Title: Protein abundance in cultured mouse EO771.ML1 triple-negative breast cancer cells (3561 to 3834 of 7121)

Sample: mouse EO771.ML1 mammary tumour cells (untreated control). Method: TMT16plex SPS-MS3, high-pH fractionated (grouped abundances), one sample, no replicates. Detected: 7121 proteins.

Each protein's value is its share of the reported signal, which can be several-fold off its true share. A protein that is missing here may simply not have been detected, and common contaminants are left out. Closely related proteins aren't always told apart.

rank	gene name	protein name	share (ppm)
3561	9530068E07Rik	RIKEN cDNA 9530068E07 gene	73
3562	Sfr1	Swi5-dependent recombination DNA repair protein 1 homolog	73
3563	Efnb1	Ephrin-B1	73
3564	Senp7	Sentrin-specific protease 7	73
3565	Ntpcr	Cancer-related nucleoside-triphosphatase homolog	73
3566	Tmem63a	Mechanosensitive cation channel TMEM63A	73
3567	Dusp12	Dual specificity protein phosphatase 12	73
3568	Polr1f	DNA-directed RNA polymerase I subunit RPA43	73
3569	Naa30	N-alpha-acetyltransferase 30	73
3570	Stx5	Syntaxin-5	73
3571	Rfx1	MHC class II regulatory factor RFX1	73
3572	Zfp292	Zinc finger protein 292	73
3573	Chmp4b	Charged multivesicular body protein 4b	73
3574	Glo1	Lactoylglutathione lyase	73
3575	L3hypdh	Trans-L-3-hydroxyproline dehydratase	72
3576	Atp6v0a2	V-type proton ATPase 116 kDa subunit a 2	72
3577	Rassf1	Ras association domain-containing protein 1	72
3578	Eng	Endoglin	72
3579	Rbl1	Retinoblastoma-like 1 (P107)	72
3580	Pom121	Nuclear pore membrane protein 121	72
3581	Heatr6	HEAT repeat-containing protein 6	72
3582	Atp11c	Phospholipid-transporting ATPase	72
3583	Srsf7	Serine/arginine-rich-splicing factor 7	72
3584	Ppp2r5c	Serine/threonine-protein phosphatase 2A 56 kDa regulatory subunit gamma isoform	72
3585	BC005624	Splicing factor C9orf78 homolog	72
3586	Cfl2	ADF-H domain-containing protein	72
3587	Rab21	Ras-related protein Rab-21	72
3588	Ncs1	Neuronal calcium sensor 1	72
3589	Sh3bp1	SH3 domain-binding protein 1	72
3590	Asrgl1	Isoaspartyl peptidase/L-asparaginase	72
3591	Odr4	Protein odr-4 homolog	72
3592	Lrp8	Low-density lipoprotein receptor-related protein 8	72
3593	Wdr70	WD repeat-containing protein 70	72
3594	Vamp7	Vesicle-associated membrane protein 7	72
3595	Rap2b	Ras-related protein Rap-2	72
3596	Helz	Probable helicase with zinc finger domain	72
3597	Zfp593	C2H2-type domain-containing protein	72
3598	Commd4	COMM domain-containing protein 4	72
3599	Grk6	G protein-coupled receptor kinase	72
3600	Mapk9	Mitogen-activated protein kinase	72
3601	Polb	DNA polymerase beta	72
3602	Llph	Protein LLP homolog	72
3603	Gtf3c3	General transcription factor IIIC, polypeptide 3	72
3604	Nob1	RNA-binding protein NOB1	72
3605	Ccdc90b	Coiled-coil domain-containing protein 90B, mitochondrial	72
3606	Nubp1	Cytosolic Fe-S cluster assembly factor NUBP1	72
3607	Terf2	Telomeric repeat-binding factor	72
3608	Snx12	Sorting nexin 12, isoform CRA_b	72
3609	Rbm8a	RNA-binding protein 8A	71
3610	Trim24	Transcription intermediary factor 1-alpha	71
3611	Col4a1	Collagen alpha-1(IV) chain	71
3612	Ino80	Chromatin-remodeling ATPase INO80	71
3613	Ap3s2	Adaptor-related protein complex 3, sigma 2 subunit	71
3614	Spc25	Kinetochore protein Spc25	71
3615	Ccdc51	Mitochondrial potassium channel	71
3616	Angel2	Protein angel homolog 2	71
3617	Tns2	Tensin-2	71
3618	Kmt2c	Histone-lysine N-methyltransferase	71
3619	Pnpla8	Calcium-independent phospholipase A2-gamma	71
3620	C2cd5	C2 domain-containing protein 5	71
3621	Lsm14b	Protein LSM14 homolog B	71
3622	Ap2s1	AP-2 complex subunit sigma	71
3623	Htra2	HtrA serine peptidase 2	71
3624	Sra1	Steroid receptor RNA activator 1	71
3625	Cox10	Protoheme IX farnesyltransferase, mitochondrial	71
3626	Tom1l2	TOM1-like protein 2	71
3627	Abhd16a	Phosphatidylserine lipase ABHD16A	71
3628	Terf2ip	Telomeric repeat-binding factor 2-interacting protein 1	71
3629	Septin10	Septin-10	71
3630	Elob	Elongin-B	71
3631	Pafah2	Platelet-activating factor acetylhydrolase	71
3632	Ppp3r1	Calcineurin subunit B type 1	71
3633	Becn1	Beclin-1	71
3634	Kif16b	Kinesin-like protein KIF16B	71
3635	Pde4dip	Myomegalin	71
3636	Rab11fip5	MKIAA0857 protein	71
3637	Rab8b	Ras-related protein Rab-8B	71
3638	Slc31a1	Uncharacterized protein	71
3639	Zmynd11	Zinc finger MYND domain-containing protein 11	71
3640	Ints5	Integrator complex subunit 5	71
3641	Guk1	Guanylate kinase	70
3642	Fbxo22	F-box only protein 22	70
3643	Clmp	CXADR-like membrane protein	70
3644	Llgl1	Lethal(2) giant larvae protein homolog 1	70
3645	Zfp609	Zinc finger protein 609	70
3646	Cbx1	Chromobox protein homolog 1	70
3647	Kdm1b	Lysine-specific histone demethylase 1B	70
3648	Mbd2	Methyl-CpG-binding domain protein 2	70
3649	Ubtd1	Ubiquitin domain-containing protein 1	70
3650	Cnbp	Cellular nucleic acid binding protein, isoform CRA_a	70
3651	Flcn	Folliculin	70
3652	Ttc9c	Tetratricopeptide repeat protein 9C	70
3653	B3GNT2	N-acetyllactosaminide beta-1,3-N-acetylglucosaminyltransferase 2	70
3654	Prodh	Proline dehydrogenase 1, mitochondrial	70
3655	Ciao3	Cytosolic iron-sulfur assembly component 3	70
3656	Sco1	Protein SCO1 homolog, mitochondrial	70
3657	Bicd1	Protein bicaudal D homolog 1	70
3658	Dhx57	Putative ATP-dependent RNA helicase DHX57	70
3659	Dhrs1	Dehydrogenase/reductase SDR family member 1	70
3660	Chd3	Chromodomain helicase DNA-binding protein 3	70
3661	Rint1	RAD50-interacting protein 1	70
3662	Tent2	Poly(A) RNA polymerase GLD2	70
3663	Casp9	Uncharacterized protein	70
3664	Map3k20	Mitogen-activated protein kinase kinase kinase 20	70
3665	Cars2	Probable cysteine--tRNA ligase, mitochondrial	70
3666	Nde1	Nuclear distribution protein nudE homolog 1	69
3667	Rer1	Protein RER1	69
3668	Zc3h7b	Zinc finger CCCH type-containing 7B	69
3669	Rpp40	Ribonuclease P protein subunit p40	69
3670	Tra2b	Transformer-2 protein homolog beta	69
3671	Drosha	Rnasen protein	69
3672	Rad51	DNA repair protein RAD51 homolog 1	69
3673	Myd88	Myeloid differentiation primary response protein MyD88	69
3674	Bnip3	BCL2/adenovirus E1B 19 kDa protein-interacting protein 3	69
3675	Lamtor1	Ragulator complex protein LAMTOR1	69
3676	Tango6	Transport and Golgi organization protein 6 homolog	69
3677	Aida	Axin interactor, dorsalization-associated protein	69
3678	Malt1	Mucosa-associated lymphoid tissue lymphoma translocation protein 1 homolog	69
3679	Atp6v1d	V-type proton ATPase subunit D	69
3680	Recql4	ATP-dependent DNA helicase Q4	69
3681	Tmem165	Putative divalent cation/proton antiporter TMEM165	69
3682	Lrrc58	Leucine-rich repeat-containing protein 58	69
3683	Nol7	U3 small nucleolar RNA-associated protein NOL7	69
3684	Armh3	Armadillo-like helical domain-containing protein 3	69
3685	Rapgef1	Rap guanine nucleotide exchange factor (GEF) 1	69
3686	Map6	Microtubule-associated protein 6	69
3687	Nme7	Nucleoside diphosphate kinase homolog 7	69
3688	Ints8	Integrator complex subunit 8	69
3689	Thoc7	THO complex subunit 7 homolog	69
3690	Snrnp27	U4/U6.U5 small nuclear ribonucleoprotein 27 kDa protein	69
3691	Fibp	Acidic fibroblast growth factor intracellular-binding protein	69
3692	Dtnb	Dystrobrevin	69
3693	Sipa1	Signal-induced proliferation-associated protein 1	69
3694	Prcc	Papillary Renal Cell carcinoma (Translocation-associated)	69
3695	Arhgef17	Rho guanine nucleotide exchange factor 17	69
3696	Snf8	Vacuolar-sorting protein SNF8	69
3697	Wdr7	WD repeat-containing protein 7	68
3698	Exosc2	Exosome complex component RRP4	68
3699	Gramd4	Gramd4 protein	68
3700	Tyw1	S-adenosyl-L-methionine-dependent tRNA 4-demethylwyosine synthase TYW1	68
3701	Pclaf	PCNA-associated factor	68
3702	Sdc4	Syndecan-4	68
3703	Srp14	Signal recognition particle 14 kDa protein	68
3704	Bard1	BRCA1-associated RING domain protein 1	68
3705	Smpd4	Sphingomyelin phosphodiesterase 4	68
3706	Fbxo28	F-box only protein 28	68
3707	Eif2b5	Translation initiation factor eIF2B subunit epsilon	68
3708	Patl1	Protein PAT1 homolog 1	68
3709	Clcn7	Chloride channel protein	68
3710	Tmem55b	Phosphatidylinositol-4,5-bisphosphate 4-phosphatase	68
3711	Ubp1	Upstream-binding protein 1	68
3712	Usp32	Ubiquitin carboxyl-terminal hydrolase 32	68
3713	Gnptab	N-acetylglucosamine-1-phosphotransferase subunits alpha/beta	68
3714	Lrp6	Low-density lipoprotein receptor-related protein	68
3715	Nus1	Dehydrodolichyl diphosphate synthase complex subunit Nus1	68
3716	Lin54	Protein lin-54 homolog	68
3717	Pbxip1	Pre-B-cell leukemia transcription factor-interacting protein 1	68
3718	Mipep	Mitochondrial intermediate peptidase	68
3719	Rrp9	U3 small nucleolar RNA-interacting protein 2	68
3720	Dlgap4	Disks large-associated protein 4	68
3721	Ddt	D-dopachrome tautomerase	68
3722	Fam136a	Protein FAM136A	68
3723	L2hgdh	L-2-hydroxyglutarate dehydrogenase, mitochondrial	68
3724	Ciapin1	Anamorsin	67
3725	R3hcc1	R3H and coiled-coil domain-containing protein 1	67
3726	Txn2	Thioredoxin, mitochondrial	67
3727	Rp9	Retinitis pigmentosa 9 (Human)	67
3728	Vps37b	Vacuolar protein sorting-associated protein 37B	67
3729	Dut	Deoxyuridine 5'-triphosphate nucleotidohydrolase	67
3730	Bmp1	Bone morphogenetic protein 1	67
3731	Ttc12	Tetratricopeptide repeat protein 12	67
3732	Txnrd2	Thioredoxin reductase 2, mitochondrial	67
3733	Dennd3	DENN domain-containing protein 3	67
3734	Tmx4	Thioredoxin-related transmembrane protein 4	67
3735	Ell	RNA polymerase II elongation factor ELL	67
3736	Usp33	Ubiquitin carboxyl-terminal hydrolase	67
3737	Gpc1	Glypican-1	67
3738	Zdhhc20	Palmitoyltransferase ZDHHC20	67
3739	Snx3	PX domain-containing protein	67
3740	Rab1b	RAB1B, member RAS oncogene family, isoform CRA_c	67
3741	Man1a2	Mannosyl-oligosaccharide 1,2-alpha-mannosidase IB	67
3742	Itgb5	Integrin beta	67
3743	Acsl6	AMP-binding domain-containing protein	67
3744	Custos	Protein CUSTOS	67
3745	Fignl1	Fidgetin-like protein 1	67
3746	Cog8	Conserved oligomeric Golgi complex subunit 8	67
3747	Gstz1	Maleylacetoacetate isomerase	67
3748	Trim16	Tripartite motif-containing protein 16	67
3749	Lonp2	Lon protease homolog 2, peroxisomal	67
3750	Csrp2	Smooth muscle LIM protein	67
3751	Haspin	Serine/threonine-protein kinase haspin	67
3752	Abhd14b	Protein ABHD14B	67
3753	Rad51ap1	RAD51-associated protein 1	67
3754	Taf5	Transcription initiation factor TFIID subunit 5	67
3755	Ppip5k2	Inositol hexakisphosphate and diphosphoinositol-pentakisphosphate kinase 2	67
3756	Ubxn1	UBX domain-containing protein 1	67
3757	Gpx1	Glutathione peroxidase 1	67
3758	Vma21	Vacuolar ATPase assembly integral membrane protein Vma21	67
3759	Lgals8	Galectin	67
3760	Ncaph2	Condensin-2 complex subunit H2	67
3761	Zmat2	Zinc finger matrin-type protein 2	67
3762	Commd9	COMM domain-containing protein 9	67
3763	Pdlim4	PDZ and LIM domain protein 4	67
3764	Pank2	Pantothenate kinase 2, mitochondrial	67
3765	Mxra8	Matrix remodeling-associated protein 8	66
3766	Mrpl58	Large ribosomal subunit protein mL62	66
3767	Bola3	BolA-like protein 3	66
3768	Sh3bgrl2	SH3 domain-binding glutamic acid-rich-like protein	66
3769	Camk1d	Calcium/calmodulin-dependent protein kinase type 1D	66
3770	Gpn1	GPN-loop GTPase 1	66
3771	Arpc4	Actin-related protein 2/3 complex subunit 4	66
3772	Zmiz1	Zinc finger MIZ domain-containing protein 1	66
3773	Sirt1	Sir2alpha	66
3774	Cav2	Caveolin-2	66
3775	Cpox	Oxygen-dependent coproporphyrinogen-III oxidase, mitochondrial	66
3776	Abcc5	ATP-binding cassette sub-family C member 5	66
3777	Ube2c	Ubiquitin-conjugating enzyme E2 C	66
3778	Osbpl11	Oxysterol-binding protein	66
3779	Chmp2b	Charged multivesicular body protein 2b	66
3780	Gpsm1	G-protein-signaling modulator 1	66
3781	Mrpl4	Large ribosomal subunit protein uL4m	66
3782	Ndufaf1	Complex I intermediate-associated protein 30, mitochondrial	66
3783	Mrpl30	Large ribosomal subunit protein uL30m	66
3784	Slc39a14	Metal cation symporter ZIP14	66
3785	Denr	Density-regulated protein	66
3786	Coq9	Ubiquinone biosynthesis protein COQ9, mitochondrial	66
3787	Lgals3bp	Galectin-3-binding protein	66
3788	Ncstn	Nicastrin	66
3789	Ap3s1	Adaptor-related protein complex 3, sigma 1 subunit	66
3790	Use1	Vesicle transport protein USE1	66
3791	Cc2d1a	Coiled-coil and C2 domain-containing protein 1A	66
3792	Sdhc	Succinate dehydrogenase complex, subunit C, integral membrane protein	66
3793	Inpp5j	IPPc domain-containing protein	66
3794	Trmt112	Multifunctional methyltransferase subunit TRM112-like protein	66
3795	Cds2	Phosphatidate cytidylyltransferase 2	66
3796	Arhgef11	Rho guanine nucleotide exchange factor (GEF) 11	66
3797	Pnpla6	Patatin-like phospholipase domain-containing protein 6	66
3798	Gm15114	Predicted gene 15114	66
3799	Cwc22	Pre-mRNA-splicing factor CWC22 homolog	66
3800	Prune2	Protein prune homolog 2	66
3801	Gemin2	Gem-associated protein 2	66
3802	Ube2r2	Ubiquitin-conjugating enzyme E2 R2	65
3803	Rpia	Ribose-5-phosphate isomerase	65
3804	Chid1	Chitinase domain-containing protein 1	65
3805	Senp1	Sentrin-specific protease 1	65
3806	Daxx	Daxx domain-containing protein	65
3807	Cdca5	Sororin	65
3808	Nufip1	FMR1-interacting protein NUFIP1	65
3809	Acbd5	Acbd5 protein	65
3810	Mrpl24	Large ribosomal subunit protein uL24m	65
3811	Xpo6	Exportin-6	65
3812	Fbxw11	MKIAA0696 protein	65
3813	Polr1c	DNA-directed RNA polymerases I and III subunit RPAC1	65
3814	Phf10	PHD finger protein 10	65
3815	Mndal	Myeloid cell nuclear differentiation antigen-like protein	65
3816	Eml2	Echinoderm microtubule-associated protein-like 2	65
3817	Phf19	PHD finger protein 19	65
3818	Mtx1	Metaxin	65
3819	Ubap1	Ubiquitin-associated protein 1	65
3820	Arl8b	ADP-ribosylation factor-like protein 8B	65
3821	Rbmx2	RNA-binding motif protein, X-linked 2	65
3822	Mis18a	Protein Mis18-alpha	65
3823	Pigt	Uncharacterized protein	65
3824	Hebp1	Heme-binding protein 1	65
3825	1110059G10Rik	Uncharacterized protein KIAA1143 homolog	65
3826	Saraf	Store-operated calcium entry-associated regulatory factor	65
3827	Rnf13	RING-type domain-containing protein	65
3828	Dhx33	ATP-dependent RNA helicase DHX33	65
3829	Echdc1	Ethylmalonyl-CoA decarboxylase	65
3830	Osgep	Probable tRNA N6-adenosine threonylcarbamoyltransferase	65
3831	Ddx28	Probable ATP-dependent RNA helicase DDX28	65
3832	Mxra7	Matrix-remodeling-associated protein 7	65
3833	Fam179b	Fam179b protein	65
3834	Lamb2	Laminin subunit beta-2	65